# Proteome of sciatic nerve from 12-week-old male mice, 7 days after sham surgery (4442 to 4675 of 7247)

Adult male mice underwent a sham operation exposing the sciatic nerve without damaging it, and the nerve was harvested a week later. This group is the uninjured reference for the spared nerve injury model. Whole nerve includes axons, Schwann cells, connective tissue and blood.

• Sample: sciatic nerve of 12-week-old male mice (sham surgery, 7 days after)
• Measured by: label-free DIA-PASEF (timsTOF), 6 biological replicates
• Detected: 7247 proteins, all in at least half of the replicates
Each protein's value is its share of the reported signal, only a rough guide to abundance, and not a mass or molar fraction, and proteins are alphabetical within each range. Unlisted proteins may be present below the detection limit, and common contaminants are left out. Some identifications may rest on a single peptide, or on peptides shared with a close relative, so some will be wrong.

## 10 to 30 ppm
• Mitochondrial potassium channel ATP-binding subunit (Abcb8)
• Monoacylglycerol lipase ABHD6 (Abhd6)
• Ankyrin repeat and BTB/POZ domain-containing protein 2 (Abtb2)
• Acyl-CoA dehydrogenase family member 11 (Acad11)
• Acyl-CoA-binding domain-containing protein 6 (Acbd6)
• Angiotensin-converting enzyme 2 (Ace2)
• Lysosomal acid phosphatase (Acp2)
• Acrosin-binding protein (Acrbp)
• Malonate--CoA ligase ACSF3, mitochondrial (Acsf3)
• Acetyl-coenzyme A synthetase 2-like, mitochondrial (Acss1)
• AarF domain-containing protein kinase 1 (Adck1)
• Adhesion G protein-coupled receptor E1 (Adgre1)
• Actin filament-associated protein 1 (Afap1)
• Arf-GAP domain and FG repeat-containing protein 2 (Agfg2)
• Alsin (Als2)
• Ankyrin repeat and IBR domain-containing protein 1 (Ankib1)
• Ankyrin repeat and MYND domain-containing protein 2 (Ankmy2)
• Serine/threonine-protein phosphatase 6 regulatory ankyrin repeat subunit B (Ankrd44)
• Anthrax toxin receptor 1 (Antxr1)
• AP-3 complex subunit mu-2 (Ap3m2)
• Apolipoprotein B receptor (Apobr)
• Arfaptin-2 (Arfip2)
• Rho GTPase-activating protein 45 (Arhgap45)
• Rho guanine nucleotide exchange factor 40 (Arhgef40)
• Damage-control phosphatase ARMT1 (Armt1)
• Set1/Ash2 histone methyltransferase complex subunit ASH2 (Ash2l)
• Autophagy-related protein 16-1 (Atg16l1)
• Atlastin-2 (Atl2)
• Sarcoplasmic/endoplasmic reticulum calcium ATPase 3 (Atp2a3)
• V-type proton ATPase subunit G 2 (Atp6v1g2)
• Ataxin-3 (Atxn3)
• BCAS3 microtubule associated cell migration factor (Bcas3)
• Breakpoint cluster region protein (Bcr)
• Bridging integrator 2 (Bin2)
• Biogenesis of lysosome-related organelles complex 1 subunit 4 (Bloc1s4)
• Complement C1q tumor necrosis factor-related protein 5 (C1qtnf5)
• Voltage-dependent L-type calcium channel subunit beta-3 (Cacnb3)
• Calmodulin-regulated spectrin-associated protein 1 (Camsap1)
• Caskin-1 (Caskin1)
• Vacuolar fusion protein CCZ1 homolog (Ccz1)
• CD2 antigen cytoplasmic tail-binding protein 2 (Cd2bp2)
• Cadherin-11 (Cdh11)
• Ceramide transfer protein (Cert1)
• Calcium homeostasis endoplasmic reticulum protein (Cherp)
• Serine/threonine-protein kinase ICK (Cilk1/Mak)
• Mitochondrial disaggregase (Clpb)
• ATP-dependent clpX-like chaperone, mitochondrial (Clpx)
• Conserved oligomeric Golgi complex subunit 2 (Cog2)
• Atypical kinase COQ8A, mitochondrial (Coq8a)
• Death domain-containing protein CRADD (Cradd)
• Cleavage stimulation factor subunit 3 (Cstf3)
• Cytoplasmic tRNA 2-thiolation protein 2 (Ctu2)
• Cytohesin-4 (Cyth4)
• Uncharacterized protein C6orf47 homolog (D17h6s53e)
• DCN1-like protein 2 (Dcun1d2)
• L-xylulose reductase (Dcxr)
• Triacylglycerol hydrolase DDHD2 (Ddhd2)
• Discoidin domain-containing receptor 2 (Ddr2)
• ATP-dependent RNA helicase DDX24 (Ddx24)
• Protein DENND6A (Dennd6a)
• Delta(24)-sterol reductase (Dhcr24)
• Short-chain dehydrogenase/reductase 3 (Dhrs3)
• DnaJ homolog subfamily C member 1 (Dnajc1)
• Dedicator of cytokinesis protein 6 (Dock6)
• Segment polarity protein dishevelled homolog DVL-3 (Dvl3)
• EEF1A lysine methyltransferase 1 (Eef1akmt1)
• EEIG family member 2 (Eeig2)
• Epidermal growth factor-like protein 8 (Egfl8)
• Egl nine homolog 1 (Egln1)
• Elongator complex protein 4 (Elp4)
• Endonuclease G, mitochondrial (Endog)
• Ectonucleotide pyrophosphatase/phosphodiesterase family member 3 (Enpp3)
• Ecotropic viral integration site 5 protein (Evi5)
• Exosome complex component RRP46 (Exosc5)
• Exosome complex component MTR3 (Exosc6)
• Peptidyl-prolyl cis-trans isomerase FKBP14 (Fkbp14)
• GRB2-associated-binding protein 2 (Gab2)
• H/ACA ribonucleoprotein complex subunit 1 (Gar1)
• Growth arrest-specific protein 6 (Gas6)
• Guanylate-binding protein 5 (Gbp5)
• Glycerophosphodiester phosphodiesterase 1 (Gde1)
• Guanine nucleotide-binding protein subunit beta-5 (Gnb5)
• Glypican-3 (Gpc3)
• G-protein coupled receptor 37-like 1 (Gpr37l1)
• Alanine aminotransferase 2 (Gpt2)
• General transcription factor IIF subunit 1 (Gtf2f1)
• Heparan-alpha-glucosaminide N-acetyltransferase (Hgsnat)
• Huntingtin-interacting protein K (Hypk)
• Alpha-L-iduronidase (Idua)
• Interferon-induced helicase C domain-containing protein 1 (Ifih1)
• Phosphatidylinositide phosphatase SAC2 (Inpp5f)
• Interleukin-1 receptor-associated kinase 4 (Irak4)
• Pre-mRNA-splicing factor ISY1 homolog (Isy1)
• Integral membrane protein 2C (Itm2c)
• Inositol-tetrakisphosphate 1-kinase (Itpk1)
• E3 ubiquitin-protein ligase KCMF1 (Kcmf1)
• Kinesin-like protein KIF3C (Kif3c)
• Kynurenine--oxoglutarate transaminase 3 (Kyat3)
• Protein LBH (Lbh)
• Inner nuclear membrane protein Man1 (Lemd3)
• Leucine-rich repeat-containing protein 75A (Lrrc75a)
• U6 snRNA-associated Sm-like protein LSm1 (Lsm1)
• Lymphocyte antigen 86 (Ly86)
• Mitogen-activated protein kinase kinase kinase 5 (Map3k5)
• Microtubule-associated serine/threonine-protein kinase 1 (Mast1/Mast2)
• Tyrosine-protein kinase Mer (Mertk)
• Microfibrillar-associated protein 1A (Mfap1a/Mfap1b)
• Lysosomal dipeptide transporter MFSD1 (Mfsd1)
• [F-actin]-monooxygenase MICAL3 (Mical3)
• E3 ubiquitin-protein ligase makorin-2 (Mkrn2)
• Mixed lineage kinase domain-like protein (Mlkl)
• Macrophage-expressed gene 1 protein (Mpeg1)
• Large ribosomal subunit protein bL28m (Mrpl28)
• Large ribosomal subunit protein mL37 (Mrpl37)
• Large ribosomal subunit protein mL41 (Mrpl41)
• Small ribosomal subunit protein uS9m (Mrps9)
• Myocardin-related transcription factor B (Mrtfb)
• Myosin-binding protein H (Mybph)
• N-alpha-acetyltransferase 20 (Naa20)
• N-alpha-acetyltransferase 35, NatC auxiliary subunit (Naa35)
• NAD kinase 2, mitochondrial (Nadk2)
• Neural cell adhesion molecule 2 (Ncam2)
• Neuronal growth regulator 1 (Negr1)
• Nuclear factor of activated T-cells, cytoplasmic 2 (Nfatc2)
• tRNA (cytosine(72)-C(5))-methyltransferase NSUN6 (Nsun6)
• Nuclear RNA export factor 1 (Nxf1)
• Out at first protein homolog (Oaf)
• 2'-5'-oligoadenylate synthase 3 (Oas3)
• Oxysterol-binding protein-related protein 11 (Osbpl11)
• Phosphoprotein associated with glycosphingolipid-enriched microdomains 1 (Pag1)
• Inactive serine protease PAMR1 (Pamr1)
• Membrane progestin receptor delta (Paqr6)
• Poly(A)-specific ribonuclease PARN (Parn)
• PCI domain-containing protein 2 (Pcid2)
• Inactive tyrosine-protein kinase PEAK1 (Peak1)
• Peroxisomal targeting signal 1 receptor (Pex5)
• CDP-diacylglycerol--glycerol-3-phosphate 3-phosphatidyltransferase, mitochondrial (Pgs1)
• PHD finger protein 11 (Phf11)
• Phosphatidylinositol 4-kinase beta (Pi4kb)
• Phosphatidylinositol 4,5-bisphosphate 3-kinase catalytic subunit delta isoform (Pik3cd)
• Pleckstrin homology domain-containing family M member 2 (Plekhm2)
• Phospholipid scramblase 1 (Plscr1)
• Patatin-like phospholipase domain-containing protein 7 (Pnpla7)
• Protein O-linked-mannose beta-1,4-N-acetylglucosaminyltransferase 2 (Pomgnt2)
• Serine/threonine-protein phosphatase with EF-hands 1 (Ppef1)
• Protein kinase C iota type (Prkci)
• Protein arginine N-methyltransferase 9 (Prmt9)
• Vitamin K-dependent protein C (Proc)
• Proline-rich transmembrane protein 2 (Prrt2)
• 26S proteasome non-ATPase regulatory subunit 10 (Psmd10)
• Polypyrimidine tract-binding protein 2 (Ptbp2)
• Receptor-type tyrosine-protein phosphatase S (Ptprs)
• Ras-related protein Rab-43 (Rab43)
• Rab9 effector protein with kelch motifs (Rabepk)
• Ral GTPase-activating protein subunit beta (Ralgapb)
• Ran-binding protein 9 (Ranbp9)
• Rap1 GTPase-activating protein 1 (Rap1gap)
• RNA binding motif protein, X-linked-like-1 (Rbmxl1)
• Receptor expression-enhancing protein 3 (Reep3)
• Inactive rhomboid protein 1 (Rhbdf1)
• Inactive rhomboid protein 2 (Rhbdf2)
• E3 ubiquitin-protein ligase RNF25 (Rnf25)
• RNA polymerase II-associated protein 3 (Rpap3)
• Ribosomal protein S6 kinase alpha-2 (Rps6ka2)
• Ribosomal protein S6 kinase beta-1 (Rps6kb1)
• Regulatory-associated protein of mTOR (Rptor)
• RWD domain-containing protein 4 (Rwdd4)
• Scavenger receptor class A member 3 (Scara3)
• Selenocysteine lyase (Scly)
• SCY1-like protein 2 (Scyl2)
• Stromal cell-derived factor 2-like protein 1 (Sdf2l1)
• Septin-4 (Septin4)
• Plasminogen activator inhibitor 2, macrophage (Serpinb2)
• Sphingosine-1-phosphate phosphatase 1 (Sgpp1)
• SH3 domain-binding protein 1 (Sh3bp1)
• SH3 domain-containing protein 19 (Sh3d19)
• Serine/threonine-protein kinase SIK3 (Sik3)
• Nucleotide exchange factor SIL1 (Sil1)
• Mitochondrial adenyl nucleotide antiporter SLC25A25 (Slc25a25)
• Solute carrier family 25 member 35 (Slc25a35)
• Long-chain fatty acid transport protein 3 (Slc27a3)
• Solute carrier family 41 member 3 (Slc41a3)
• Mothers against decapentaplegic homolog 2 (Smad2/Smad3)
• Small acidic protein (Smap)
• Structural maintenance of chromosomes protein 2 (Smc2)
• Spermine synthase (Sms)
• Sorting nexin-15 (Snx15)
• Sterol O-acyltransferase 1 (Soat1)
• Spacdr
• Mitochondrial inner membrane m-AAA protease component paraplegin (Spg7)
• SPRY domain-containing protein 4 (Spryd4)
• SPRY domain-containing protein 7 (Spryd7)
• Serine palmitoyltransferase 2 (Sptlc2)
• Polyprenal reductase (Srd5a3)
• Sushi-repeat-containing protein SRPX (Srpx)
• Cohesin subunit SA-1 (Stag1)
• Signal transducer and activator of transcription 5B (Stat5b)
• Threonine--tRNA ligase 2, cytoplasmic (Tars3)
• TBC1 domain family member 2B (Tbc1d2b)
• Tectonin beta-propeller repeat-containing protein 1 (Tecpr1)
• THO complex subunit 1 (Thoc1)
• THO complex subunit 2 (Thoc2)
• Thymocyte nuclear protein 1 (Thyn1)
• Mitochondrial import inner membrane translocase subunit Tim9 (Timm9)
• Transmembrane protein 245 (Tmem245)
• Tumor necrosis factor alpha-induced protein 8-like protein 2 (Tnfaip8l2)
• Torsin-4A (Tor4a)
• Trafficking protein particle complex subunit 1 (Trappc1)
• Tripartite motif-containing protein 16 (Trim16)
• E3 ubiquitin-protein ligase TRIM56 (Trim56)
• Triple functional domain protein (Trio)
• tRNA (guanine(37)-N(1))-methyltransferase (Trmt5)
• Tetratricopeptide repeat protein 5 (Ttc5)
• Tubulin gamma-1 chain (Tubg1/Tubg2)
• Gamma-tubulin complex component 2 (Tubgcp2)
• Ubiquitin-associated protein 2 (Ubap2)
• E3 ubiquitin-protein ligase UBR1 (Ubr1)
• E3 ubiquitin-protein ligase UBR2 (Ubr2)
• Protein unc-119 homolog A (Unc119/Unc119b)
• Uracil phosphoribosyltransferase homolog (Uprt)
• Ubiquitin-related modifier 1 (Urm1)
• Uroporphyrinogen-III synthase (Uros)
• Ubiquitin carboxyl-terminal hydrolase 25 (Usp25)
• tRNA (34-2'-O)-methyltransferase regulator WDR6 (Wdr6)
• WW domain-containing oxidoreductase (Wwox)
• NEDD4-like E3 ubiquitin-protein ligase WWP2 (Wwp2)
• Exportin-4 (Xpo4)
• Exportin-T (Xpot)
• X-ray repair cross-complementing protein 5 (Xrcc5)
• YjeF N-terminal domain-containing protein 3 (Yjefn3)
• YTH domain-containing family protein 2 (Ythdf2)
• Transcriptional repressor protein YY1 (Yy1)
• Zinc finger protein-like 1 (Zfpl1)
• DBIRD complex subunit ZNF326 (Znf326)